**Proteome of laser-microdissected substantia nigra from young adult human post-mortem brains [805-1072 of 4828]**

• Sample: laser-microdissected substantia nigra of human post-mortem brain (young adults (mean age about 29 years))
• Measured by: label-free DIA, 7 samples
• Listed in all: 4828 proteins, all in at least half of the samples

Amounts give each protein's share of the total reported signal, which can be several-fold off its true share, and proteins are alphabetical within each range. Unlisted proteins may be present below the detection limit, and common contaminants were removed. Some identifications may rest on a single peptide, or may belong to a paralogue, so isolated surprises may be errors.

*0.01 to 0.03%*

| Gene | Name |
| --- | --- |
| ABHD10 | Palmitoyl-protein thioesterase ABHD10, mitochondrial |
| ABI1 | Abl interactor 1 |
| ACADS | Short-chain specific acyl-CoA dehydrogenase, mitochondrial |
| ACADSB | Short/branched chain specific acyl-CoA dehydrogenase, mitochondrial |
| ACOT1 | Acyl-coenzyme A thioesterase 1 |
| ACOT9 | Acyl-coenzyme A thioesterase 9, mitochondrial |
| AK2 | Adenylate kinase 2, mitochondrial |
| AP1M1 | AP-1 complex subunit mu-1 |
| AP2M1 | AP-2 complex subunit mu |
| ARHGAP1 | Rho GTPase-activating protein 1 |
| ARL6IP5 | PRA1 family protein 3 |
| ATCAY | Caytaxin |
| ATP1B2 | Sodium/potassium-transporting ATPase subunit beta-2 |
| ATP2B3 | Plasma membrane calcium-transporting ATPase 3 |
| ATP6V1C1 | V-type proton ATPase subunit C 1 |
| ATP6V1G1 | V-type proton ATPase subunit G 1 |
| ATP6V1H | V-type proton ATPase subunit H |
| BAIAP2 | BAR/IMD domain-containing adapter protein 2 |
| BSN | Protein bassoon |
| CACYBP | Calcyclin-binding protein |
| CADPS | Calcium-dependent secretion activator 1 |
| CALB1 | Calbindin |
| CALB2 | Calretinin |
| CALU | Calumenin |
| CAMK4 | Calcium/calmodulin-dependent protein kinase type IV |
| CAPZA1 | F-actin-capping protein subunit alpha-1 |
| CBLN1 | Cerebellin-1 |
| CDH2 | Cadherin-2 |
| CELSR3 | Cadherin EGF LAG seven-pass G-type receptor 3 |
| CLPTM1 | Putative lipid scramblase CLPTM1 |
| CLU | Clusterin |
| CMPK1 | UMP-CMP kinase |
| CNRIP1 | CB1 cannabinoid receptor-interacting protein 1 |
| CNTN2 | Contactin-2 |
| COL1A1 | Collagen alpha-1(I) chain |
| COPA | Coatomer subunit alpha |
| COPS4 | COP9 signalosome complex subunit 4 |
| CPNE5 | Copine-5 |
| CRK | Adapter molecule crk |
| CRYZ | Quinone oxidoreductase |
| CTNNB1 | Catenin beta-1 |
| CTSL | Procathepsin L |
| CUTA | Protein CutA |
| CYB5B | Cytochrome b5 type B |
| DDAH2 | Putative hydrolase DDAH2 |
| DDOST | Dolichyl-diphosphooligosaccharide--protein glycosyltransferase 48 kDa subunit |
| DDX1 | ATP-dependent RNA helicase DDX1 |
| DESI1 | Desumoylating isopeptidase 1 |
| DGLUCY | D-glutamate cyclase, mitochondrial |
| DIRAS1 | GTP-binding protein Di-Ras1 |
| DMXL2 | DmX-like protein 2 |
| DNAH7 | Dynein axonemal heavy chain 7 |
| DNAJA2 | DnaJ homolog subfamily A member 2 |
| DNAJC5 | DnaJ homolog subfamily C member 5 |
| DPP7 | Dipeptidyl peptidase 2 |
| DYNC1LI1 | Cytoplasmic dynein 1 light intermediate chain 1 |
| DYNLL2 | Dynein light chain 2, cytoplasmic |
| DYNLRB1 | Dynein light chain roadblock-type 1 |
| EIF2S3 | Eukaryotic translation initiation factor 2 subunit 3 |
| EIF4B | Eukaryotic translation initiation factor 4B |
| EIF6 | Eukaryotic translation initiation factor 6 |
| ELAVL2 | ELAV-like protein |
| ENTPD5 | Nucleoside diphosphate phosphatase ENTPD5 |
| ERLIN2 | Erlin-2 |
| FAM162A | Protein FAM162A |
| FDPS | Farnesyl pyrophosphate synthase |
| FGG | Fibrinogen gamma chain |
| FKBP4 | Peptidyl-prolyl cis-trans isomerase FKBP4 |
| FLNA | Filamin-A |
| FSD1 | Fibronectin type III and SPRY domain-containing protein 1 |
| FXR1 | RNA-binding protein FXR1 |
| GAK | Cyclin-G-associated kinase |
| GANAB | Neutral alpha-glucosidase AB |
| GARS1 | Glycine--tRNA ligase |
| GDA | Guanine deaminase |
| GFUS | GDP-L-fucose synthase |
| GGCT | Gamma-glutamylcyclotransferase |
| GLO1 | Lactoylglutathione lyase |
| GLOD4 | Glyoxalase domain-containing protein 4 |
| GPX4 | Phospholipid hydroperoxide glutathione peroxidase GPX4 |
| GSK3B | Glycogen synthase kinase-3 beta |
| HINT3 | Adenosine 5'-monophosphoramidase HINT3 |
| HNRNPC | Heterogeneous nuclear ribonucleoproteins C1/C2 |
| HNRNPD | Heterogeneous nuclear ribonucleoprotein D0 |
| HSDL2 | Hydroxysteroid dehydrogenase-like protein 2 |
| HSPB8 | Heat shock protein beta-8 |
| IARS2 | Isoleucine--tRNA ligase, mitochondrial |
| IGKV2-28/IGKV2-40/IGKV2D-40/… | Immunoglobulin kappa variable 2-28 |
| IRGQ | Immunity-related GTPase family Q protein |
| KLC1 | Kinesin light chain 1 |
| LARP1 | La-related protein 1 |
| LASP1 | LIM and SH3 domain protein 1 |
| LETM1 | Mitochondrial proton/calcium exchanger protein |
| LGALS3BP | Galectin-3-binding protein |
| LINGO1 | Leucine-rich repeat and immunoglobulin-like domain-containing nogo receptor-interacting protein 1 |
| LMNB2 | Lamin-B2 |
| LNPK | Endoplasmic reticulum junction formation protein lunapark |
| LRRC47 | Leucine-rich repeat-containing protein 47 |
| LTA4H | Leukotriene A-4 hydrolase |
| MAP4 | Microtubule-associated protein 4 |
| MAT2B | Methionine adenosyltransferase 2 subunit beta |
| ME3 | NADP-dependent malic enzyme, mitochondrial |
| MIEN1 | Migration and invasion enhancer 1 |
| MPP2 | MAGUK p55 subfamily member 2 |
| MSN | Moesin |
| MYO1D | Unconventional myosin-Id |
| MYO6 | Unconventional myosin-VI |
| NAGK | N-acetyl-D-glucosamine kinase |
| NAP1L4 | Nucleosome assembly protein 1-like 4 |
| NCEH1 | Neutral cholesterol ester hydrolase 1 |
| NDUFA6 | NADH dehydrogenase [ubiquinone] 1 alpha subcomplex subunit 6 |
| NDUFA7 | NADH dehydrogenase [ubiquinone] 1 alpha subcomplex subunit 7 |
| NDUFA9 | NADH dehydrogenase [ubiquinone] 1 alpha subcomplex subunit 9, mitochondrial |
| NDUFB7 | NADH dehydrogenase [ubiquinone] 1 beta subcomplex subunit 7 |
| NEDD8 | Ubiquitin-like protein NEDD8 |
| NEGR1 | Neuronal growth regulator 1 |
| NONO | Non-POU domain-containing octamer-binding protein |
| NSFL1C | NSFL1 cofactor p47 |
| NUDC | Nuclear migration protein nudC |
| OMG | Oligodendrocyte-myelin glycoprotein |
| OXR1 | Oxidation resistance protein 1 |
| PA2G4 | Proliferation-associated protein 2G4 |
| PAFAH1B2 | Platelet-activating factor acetylhydrolase IB subunit alpha2 |
| PALM2AKAP2 | PALM2-AKAP2 fusion protein |
| PALS2 | Protein PALS2 |
| PCBP1 | Poly(rC)-binding protein 1 |
| PCYT2 | Ethanolamine-phosphate cytidylyltransferase |
| PDCD6IP | Programmed cell death 6-interacting protein |
| PDHX | Pyruvate dehydrogenase protein X component, mitochondrial |
| PDXK | Pyridoxal kinase |
| PDXP | Chronophin |
| PGP | Glycerol-3-phosphate phosphatase |
| PGRMC2 | Membrane-associated progesterone receptor component 2 |
| PLXNA4 | Plexin-A4 |
| PMPCB | Mitochondrial-processing peptidase subunit beta |
| PPIB | Peptidyl-prolyl cis-trans isomerase B |
| PPM1A | Protein phosphatase 1A |
| PPP1CC | Serine/threonine-protein phosphatase PP1-gamma catalytic subunit |
| PPP5C | Serine/threonine-protein phosphatase 5 |
| PRKACA | cAMP-dependent protein kinase catalytic subunit alpha |
| PRKCA | Protein kinase C alpha type |
| PRKCSH | Glucosidase 2 subunit beta |
| PRKRA | Interferon-inducible double-stranded RNA-dependent protein kinase activator A |
| PSAP | Prosaposin |
| PSMA1 | Proteasome subunit alpha type-1 |
| PSMA6 | Proteasome subunit alpha type-6 |
| PSMB1 | Proteasome subunit beta type-1 |
| PSMB2 | Proteasome subunit beta type-2 |
| PTPA | Serine/threonine-protein phosphatase 2A activator |
| PTPN5 | Tyrosine-protein phosphatase non-receptor type 5 |
| PTPRN2 | Receptor-type tyrosine-protein phosphatase N2 |
| RAB14 | Ras-related protein Rab-14 |
| RAB3GAP2 | Rab3 GTPase-activating protein non-catalytic subunit |
| RAP1GAP | Rap1 GTPase-activating protein 1 |
| REEP5 | Receptor expression-enhancing protein 5 |
| RGS7 | Regulator of G-protein signaling 7 |
| RPH3A | Rabphilin-3A |
| RPL17 | Large ribosomal subunit protein uL22 |
| RPL30 | Large ribosomal subunit protein eL30 |
| RPS15A | Small ribosomal subunit protein uS8 |
| RUFY3 | Protein RUFY3 |
| SACS | Sacsin |
| SCAMP4 | Secretory carrier-associated membrane protein 4 |
| SCARB2 | Lysosome membrane protein 2 |
| SCD5 | Stearoyl-CoA desaturase 5 |
| SCO1 | Protein SCO1 homolog, mitochondrial |
| SELENBP1 | Methanethiol oxidase |
| SELENOT | Thioredoxin reductase-like selenoprotein T |
| SEPTIN3 | Neuronal-specific septin-3 |
| SEPTIN4 | Septin-4 |
| SFXN3 | Sideroflexin-3 |
| SLC12A5 | Solute carrier family 12 member 5 |
| SLC25A11 | Mitochondrial 2-oxoglutarate/malate carrier protein |
| SLC25A6 | ADP/ATP translocase 3 |
| SLC6A1 | Sodium- and chloride-dependent GABA transporter 1 |
| SLC6A5 | Sodium- and chloride-dependent glycine transporter 2 |
| SLK | STE20-like serine/threonine-protein kinase |
| SMPD3 | Sphingomyelin phosphodiesterase 3 |
| SNX3 | Sorting nexin-3 |
| SPCS3 | Signal peptidase complex subunit 3 |
| SRM | Spermidine synthase |
| SRSF2 | Serine/arginine-rich splicing factor 2 |
| STX12 | Syntaxin-12 |
| SYPL1 | Synaptophysin-like protein 1 |
| TBCB | Tubulin-folding cofactor B |
| TFAM | Transcription factor A, mitochondrial |
| TFG | Protein TFG |
| TMEM63A | Mechanosensitive cation channel TMEM63A |
| TNC | Tenascin |
| TOLLIP | Toll-interacting protein |
| TOM1 | Target of Myb1 membrane trafficking protein |
| TOM1L2 | TOM1-like protein 2 |
| TPD52L1 | Tumor protein D53 |
| TPM4 | Tropomyosin alpha-4 chain |
| UBQLN1 | Ubiquilin-1 |
| USO1 | General vesicular transport factor p115 |
| VAPB | Vesicle-associated membrane protein-associated protein B/C |
| VMA21 | Vacuolar ATPase assembly integral membrane protein VMA21 |
| WDR7 | WD repeat-containing protein 7 |
| WIPF3 | WAS/WASL-interacting protein family member 3 |

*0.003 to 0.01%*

| Gene name | Name |
| --- | --- |
| ABR | Active breakpoint cluster region-related protein |
| ACAD9 | Complex I assembly factor ACAD9, mitochondrial |
| ACSL3 | Fatty acid CoA ligase Acsl3 |
| ADAM23 | Disintegrin and metalloproteinase domain-containing protein 23 |
| AKR1A1 | Aldo-keto reductase family 1 member A1 |
| ALDH1L1 | Cytosolic 10-formyltetrahydrofolate dehydrogenase |
| ARPC2 | Actin-related protein 2/3 complex subunit 2 |
| BDH1 | D-beta-hydroxybutyrate dehydrogenase, mitochondrial |
| BTBD17 | BTB/POZ domain-containing protein 17 |
| C2CD2L | Phospholipid transfer protein C2CD2L |
| CCT2 | T-complex protein 1 subunit beta |
| COA3 | Cytochrome c oxidase assembly factor 3 homolog, mitochondrial |
| CRABP1 | Cellular retinoic acid-binding protein 1 |
| CSDE1 | Cold shock domain-containing protein E1 |
| CSE1L | Exportin-2 |
| CSNK2A1 | Casein kinase II subunit alpha |
| DCLK1 | Serine/threonine-protein kinase DCLK1 |
| DDC | Aromatic-L-amino-acid decarboxylase |
| DDX39B | Spliceosome RNA helicase DDX39B |
| DKK3 | Dickkopf-related protein 3 |
| DNPH1 | 5-hydroxymethyl-dUMP N-hydrolase |
| FAM171B | Protein FAM171B |
| FGB | Fibrinogen beta chain |
| FXYD6 | FXYD domain-containing ion transport regulator 6 |
| GNL1 | Guanine nucleotide-binding protein-like 1 |
| HBD | Hemoglobin subunit delta |
| HYOU1 | Hypoxia up-regulated protein 1 |
| IGHM | Immunoglobulin heavy constant mu |
| IGLC3 | Immunoglobulin lambda constant 3 |
| LARS1 | Leucine--tRNA ligase, cytoplasmic |
| LGI1 | Leucine-rich glioma-inactivated protein 1 |
| LLGL1 | Lethal(2) giant larvae protein homolog 1 |
| MAPRE2 | Microtubule-associated protein RP/EB family member 2 |
| ME1 | NADP-dependent malic enzyme |
| MECR | Enoyl-[acyl-carrier-protein] reductase, mitochondrial |
| MIF | Macrophage migration inhibitory factor |
| MKKS | Alternative protein MKKS |
| MT-ATP6 | ATP synthase F(0) complex subunit a |
| MVP | Major vault protein |
| NDUFA11 | NADH dehydrogenase [ubiquinone] 1 alpha subcomplex subunit 11 |
| NDUFA12 | NADH dehydrogenase [ubiquinone] 1 alpha subcomplex subunit 12 |
| NENF | Neudesin |
| NIF3L1 | NIF3-like protein 1 |
| OGT | UDP-N-acetylglucosamine--peptide N-acetylglucosaminyltransferase 110 kDa subunit |
| PALM | Paralemmin-1 |
| PDIA4 | Protein disulfide-isomerase A4 |
| PEA15 | Astrocytic phosphoprotein PEA-15 |
| PPME1 | Protein phosphatase methylesterase 1 |
| PREP | Prolyl endopeptidase |
| PTPRD | Receptor-type tyrosine-protein phosphatase delta |
| RAP2A | Ras-related protein Rap-2a |
| RHOT1 | Mitochondrial Rho GTPase 1 |
| RPL10 | Large ribosomal subunit protein uL16 |
| RPL26 | Large ribosomal subunit protein uL24 |
| RPL34 | Large ribosomal subunit protein eL34 |
| RPL9 | Large ribosomal subunit protein uL6 |
| RPS20 | Small ribosomal subunit protein uS10 |
| RPS6 | Small ribosomal subunit protein eS6 |
| SAMM50 | Sorting and assembly machinery component 50 homolog |
| SH3GL2 | Endophilin-A1 |
| SLC24A2 | Sodium/potassium/calcium exchanger 2 |
| SLC44A1 | Choline transporter-like protein 1 |
| SPTBN2 | Spectrin beta chain, non-erythrocytic 2 |
| SYT12 | Synaptotagmin-12 |
| TXN | Thioredoxin |
| TXNDC17 | Thioredoxin domain-containing protein 17 |
| VPS39 | Vam6/Vps39-like protein |
| WDR37 | WD repeat-containing protein 37 |